Factor interacting with poly(A) polymerase 1 (Fip1) in Drosophila melanogaster [Q9VN31]

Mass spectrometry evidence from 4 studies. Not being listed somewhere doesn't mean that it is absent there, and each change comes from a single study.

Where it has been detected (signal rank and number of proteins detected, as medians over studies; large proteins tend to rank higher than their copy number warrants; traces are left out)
- S2R+ cells	rank 2500 of 4200 (1 study)

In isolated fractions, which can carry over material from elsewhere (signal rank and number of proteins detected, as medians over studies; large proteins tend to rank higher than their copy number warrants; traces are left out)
- embryo, nucleus	rank 860 of 3600 (1 study)

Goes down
- P. entomophila infection (16 h) vs uninfected — dissected guts of adult female Drosophila melanogaster — 1.8-fold (n=5)

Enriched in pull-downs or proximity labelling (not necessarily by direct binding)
- formaldehyde crosslinked vs non-crosslinked — oligo-dT polyA+ RNA pull-downs from Drosophila S2 cells — quantified only in FA (n=3)